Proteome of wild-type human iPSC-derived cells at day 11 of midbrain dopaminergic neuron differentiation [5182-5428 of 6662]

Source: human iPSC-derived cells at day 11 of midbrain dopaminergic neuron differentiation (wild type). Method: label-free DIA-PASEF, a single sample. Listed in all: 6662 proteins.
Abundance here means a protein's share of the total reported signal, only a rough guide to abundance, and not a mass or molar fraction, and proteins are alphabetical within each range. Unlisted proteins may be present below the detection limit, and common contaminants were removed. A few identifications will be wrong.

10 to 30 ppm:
gene	name
ABCD1	ATP-binding cassette sub-family D member 1
ABHD12	Lysophosphatidylserine lipase ABHD12
ACBD6	Acyl-CoA-binding domain-containing protein 6
ACSF2	Medium-chain acyl-CoA ligase ACSF2, mitochondrial
ACTR3B	Actin-related protein 3B
ALG6	Dolichyl pyrophosphate Man9GlcNAc2 alpha-1,3-glucosyltransferase
AMACR	Alpha-methylacyl-CoA racemase
AMFR	E3 ubiquitin-protein ligase AMFR
ANKRD52	Serine/threonine-protein phosphatase 6 regulatory ankyrin repeat subunit C
APBA2	Amyloid-beta A4 precursor protein-binding family A member 2
APCDD1	Protein APCDD1
ARHGAP28	Rho GTPase-activating protein 28
ARMCX1	Armadillo repeat-containing X-linked protein 1
ARMH3	Armadillo-like helical domain-containing protein 3
ARSK	Arylsulfatase K
ATL3	Atlastin-3
AURKB	Aurora kinase B
BBS2	BBSome complex member BBS2
BLOC1S6	Biogenesis of lysosome-related organelles complex 1 subunit 6
BPHL	Serine hydrolase BPHL
BUD13	BUD13 homolog
C2orf49	Ashwin
C2orf76	UPF0538 protein C2orf76
C4orf33	UPF0462 protein C4orf33
CAB39L	Calcium-binding protein 39-like
CACNA2D2	Voltage-dependent calcium channel subunit alpha-2/delta-2
CAMSAP1	Calmodulin-regulated spectrin-associated protein 1
CASTOR2	Cytosolic arginine sensor for mTORC1 subunit 2
CCDC90B	Coiled-coil domain-containing protein 90B, mitochondrial
CCNT1	Cyclin-T1
CDC25C	M-phase inducer phosphatase 3
CDK17	Cyclin-dependent kinase 17
CDK5	Cyclin-dependent kinase 5
CENPU	Centromere protein U
CEP112	Centrosomal protein of 112 kDa
CEP44	Centrosomal protein of 44 kDa
CHMP2B	Charged multivesicular body protein 2b
CHPF	Chondroitin sulfate synthase 2
CKAP2L	Cytoskeleton-associated protein 2-like
CLPTM1L	Lipid scramblase CLPTM1L
CNEP1R1	Nuclear envelope phosphatase-regulatory subunit 1
CNOT4	CCR4-NOT transcription complex subunit 4
CNOT8	CCR4-NOT transcription complex subunit 8
COL1A1	Collagen alpha-1(I) chain
COL4A5	Collagen alpha-5(IV) chain
CORO2A	Coronin-2A
CRADD	Death domain-containing protein CRADD
CROT	Peroxisomal carnitine O-octanoyltransferase
DAPK3	Death-associated protein kinase 3
DDC	Aromatic-L-amino-acid decarboxylase
DGLUCY	D-glutamate cyclase, mitochondrial
DHRS13	Dehydrogenase/reductase SDR family member 13
DHX33	ATP-dependent RNA helicase DHX33
DLG4	Disks large homolog 4
DMWD	Dystrophia myotonica WD repeat-containing protein
DMXL1	DmX-like protein 1
DTL	Denticleless protein homolog
DVL3	Segment polarity protein dishevelled homolog DVL-3
E2F4	Transcription factor E2F4
EDEM3	ER degradation-enhancing alpha-mannosidase-like protein 3
EFNA5	Ephrin-A5
EHBP1	EH domain-binding protein 1
ELMO2	Engulfment and cell motility protein 2
EPB41L1	Band 4.1-like protein 1
EPG5	Ectopic P granules protein 5 homolog
EPS8	Epidermal growth factor receptor kinase substrate 8
EXOC6	Exocyst complex component 6
FAM117B	Protein FAM117B
FAM221A	Protein FAM221A
FERMT1	Fermitin family homolog 1
FKBP11	Peptidyl-prolyl cis-trans isomerase FKBP11
GATC	Glutamyl-tRNA(Gln) amidotransferase subunit C, mitochondrial
GIT2	ARF GTPase-activating protein GIT2
GLS	Glutaminase kidney isoform, mitochondrial
GNPDA2	Glucosamine-6-phosphate deaminase 2
GPX7	Glutathione peroxidase 7
GSDME	Gasdermin-E
GTF2H1	General transcription factor IIH subunit 1
HABP4	Intracellular hyaluronan-binding protein 4
HAPLN1	Hyaluronan and proteoglycan link protein 1
HEATR5B	HEAT repeat-containing protein 5B
HIRA	Protein HIRA
HLTF	Helicase-like transcription factor
HOMER3	Homer protein homolog 3
HPS6	BLOC-2 complex member HPS6
IDH3B	Isocitrate dehydrogenase [NAD] subunit beta, mitochondrial
IGF2	Insulin-like growth factor 2
ILDR2	Immunoglobulin-like domain-containing receptor 2
INCENP	Inner centromere protein
IPO13	Importin-13
ITGA7	Integrin alpha-7
ITGB5	Integrin beta-5
ITPKC	Inositol-trisphosphate 3-kinase C
JADE1	Protein Jade-1
JADE3	Protein Jade-3
JMJD1C	Probable JmjC domain-containing histone demethylation protein 2C
KAT14	Cysteine-rich protein 2-binding protein
KAT5	Histone acetyltransferase KAT5
KDM5A	Lysine-specific demethylase 5A
KIF13B	Kinesin-like protein KIF13B
KIF3B	Kinesin-like protein KIF3B
KMT2A	Histone-lysine N-methyltransferase 2A
LGALSL	Galectin-related protein
LMCD1	LIM and cysteine-rich domains protein 1
LPCAT4	Lysophospholipid acyltransferase LPCAT4
LRATD2	Protein LRATD2
LTN1	E3 ubiquitin-protein ligase listerin
MAN2B2	Epididymis-specific alpha-mannosidase
MAPDA	N6-Methyl-AMP deaminase
MAPKAPK3	MAP kinase-activated protein kinase 3
MASTL	Serine/threonine-protein kinase greatwall
MCF2L	Guanine nucleotide exchange factor DBS
MED12	Mediator of RNA polymerase II transcription subunit 12
MED7	Mediator of RNA polymerase II transcription subunit 7
MED9	Mediator of RNA polymerase II transcription subunit 9
MLYCD	Malonyl-CoA decarboxylase, mitochondrial
MNAT1	CDK-activating kinase assembly factor MAT1
MORC2	ATPase MORC2
MORC3	MORC family CW-type zinc finger protein 3
MRPL35	Large ribosomal subunit protein bL35m
MRPS30	Large ribosomal subunit protein mL65
MSX1	Homeobox protein MSX-1
MTMR12	Myotubularin-related protein 12
MTPAP	Poly(A) RNA polymerase, mitochondrial
MYO1D	Unconventional myosin-Id
N4BP1	NEDD4-binding protein 1
NARF	Nuclear prelamin A recognition factor
NCOA2	Nuclear receptor coactivator 2
NEMP1	Nuclear envelope integral membrane protein 1
NEO1	Neogenin
NFRKB	Nuclear factor related to kappa-B-binding protein
NISCH	Nischarin
NOCT	Nocturnin
NSMCE4A	Non-structural maintenance of chromosomes element 4 homolog A
NSUN6	tRNA (cytosine(72)-C(5))-methyltransferase NSUN6
NTAQ1	Protein N-terminal glutamine amidohydrolase
NUB1	NEDD8 ultimate buster 1
NUDT19	Acyl-coenzyme A diphosphatase NUDT19
NUDT9	ADP-ribose pyrophosphatase, mitochondrial
NXT1	NTF2-related export protein 1
OTX1	Homeobox protein OTX1
OXSM	3-oxoacyl-[acyl-carrier-protein] synthase, mitochondrial
PAN3	PAN2-PAN3 deadenylation complex subunit PAN3
PARS2	Probable proline--tRNA ligase, mitochondrial
PCBD2	Pterin-4-alpha-carbinolamine dehydratase 2
PCYT2	Ethanolamine-phosphate cytidylyltransferase
PDPK1	3-phosphoinositide-dependent protein kinase 1
PEX16	Peroxisomal membrane protein PEX16
PHF12	PHD finger protein 12
PHOX2A	Paired mesoderm homeobox protein 2A
PIP4P2	Type 2 phosphatidylinositol 4,5-bisphosphate 4-phosphatase
PNMA2	Paraneoplastic antigen Ma2
PNPLA4	Patatin-like phospholipase domain-containing protein 4
POLI	DNA polymerase iota
PPP1R10	Serine/threonine-protein phosphatase 1 regulatory subunit 10
PPT2	Lysosomal thioesterase PPT2
PRPF38B	Pre-mRNA-splicing factor 38B
PTCD1	Pentatricopeptide repeat-containing protein 1, mitochondrial
PTDSS1	Phosphatidylserine synthase 1
PTER	N-acetyltaurine hydrolase
PTGFRN	Prostaglandin F2 receptor negative regulator
RAB28	Ras-related protein Rab-28
RAB38	Ras-related protein Rab-38
RAB39B	Ras-related protein Rab-39B
RAD17	Cell cycle checkpoint protein RAD17
RALB	Ras-related protein Ral-B
RANBP10	Ran-binding protein 10
RAP1GAP	Rap1 GTPase-activating protein 1
RCC1L	RCC1-like G exchanging factor-like protein
RIC8B	Chaperone Ric-8B
RLF	Zinc finger protein Rlf
RNF185	E3 ubiquitin-protein ligase RNF185
RTN1	Reticulon-1
RXRB	Retinoic acid receptor RXR-beta
SCAF4	SR-related and CTD-associated factor 4
SEC14L2	SEC14-like protein 2
SEC22A	Vesicle-trafficking protein SEC22a
SEC24B	Protein transport protein Sec24B
SELENON	Selenoprotein N
SELENOT	Thioredoxin reductase-like selenoprotein T
SENP6	Sentrin-specific protease 6
SETMAR	Histone-lysine N-methyltransferase SETMAR
SEZ6L2	Seizure 6-like protein 2
SFRP2	Secreted frizzled-related protein 2
SH3KBP1	SH3 domain-containing kinase-binding protein 1
SIKE1	Suppressor of IKBKE 1
SINHCAF	SIN3-HDAC complex-associated factor
SIRT2	NAD-dependent protein deacetylase sirtuin-2
SLC20A2	Sodium-dependent phosphate transporter 2
SLC26A2	Sulfate transporter
SLC44A1	Choline transporter-like protein 1
SLU7	Pre-mRNA-splicing factor SLU7
SMPDL3B	Acid sphingomyelinase-like phosphodiesterase 3b
SMUG1	Single-strand selective monofunctional uracil DNA glycosylase
SMYD4	Protein-lysine N-methyltransferase SMYD4
SNAPC1	snRNA-activating protein complex subunit 1
SNX30	Sorting nexin-30
SOS1	Son of sevenless homolog 1
SP3	Transcription factor Sp3
STAG1	Cohesin subunit SA-1
STK38	Serine/threonine-protein kinase 38
STXBP4	Syntaxin-binding protein 4
SUZ12	Polycomb protein SUZ12
SV2A	Synaptic vesicle glycoprotein 2A
SYNRG	Synergin gamma
TAF5	Transcription initiation factor TFIID subunit 5
TANC2	Protein TANC2
TBPL1	TATA box-binding protein-like 1
TDRKH	Tudor and KH domain-containing protein
TFAP2A/TFAP2B	Transcription factor AP-2-alpha
THADA	tRNA (32-2'-O)-methyltransferase regulator THADA
TJP2	Tight junction protein 2
TMCC3	Transmembrane and coiled-coil domain protein 3
TMEM9	Proton-transporting V-type ATPase complex assembly regulator TMEM9
TPST1	Protein-tyrosine sulfotransferase 1
TRAFD1	TRAF-type zinc finger domain-containing protein 1
TRAPPC12	Trafficking protein particle complex subunit 12
TSPYL1	Testis-specific Y-encoded-like protein 1
TTC17	Tetratricopeptide repeat protein 17
TUT1	Speckle targeted PIP5K1A-regulated poly(A) polymerase
UBN2	Ubinuclein-2
UBQLN1	Ubiquilin-1
UCKL1	Uridine-cytidine kinase-like 1
USP22	Ubiquitin carboxyl-terminal hydrolase 22
USP36	Ubiquitin carboxyl-terminal hydrolase 36
USP4	Ubiquitin carboxyl-terminal hydrolase 4
UTP11	Probable U3 small nucleolar RNA-associated protein 11
VPS41	Vacuolar protein sorting-associated protein 41 homolog
WARS2	Tryptophan--tRNA ligase, mitochondrial
WDR19	WD repeat-containing protein 19
WDR20	WD repeat-containing protein 20
WDR24	GATOR2 complex protein WDR24
WDR55	WD repeat-containing protein 55
WDR6	tRNA (34-2'-O)-methyltransferase regulator WDR6
WDR81	WD repeat-containing protein 81
WNT4	Protein Wnt-4
WRN	Bifunctional 3'-5' exonuclease/ATP-dependent helicase WRN
ZBTB39	Zinc finger and BTB domain-containing protein 39
ZBTB8OS	Protein archease
ZCCHC17	Zinc finger CCHC domain-containing protein 17
ZFP62	Zinc finger protein 62 homolog
ZFYVE16	Zinc finger FYVE domain-containing protein 16
ZNF385A	Zinc finger protein 385A
ZNF445	Zinc finger protein 445
ZWILCH	Protein zwilch homolog
ZYG11B	Protein zyg-11 homolog B
ZZEF1	Zinc finger ZZ-type and EF-hand domain-containing protein 1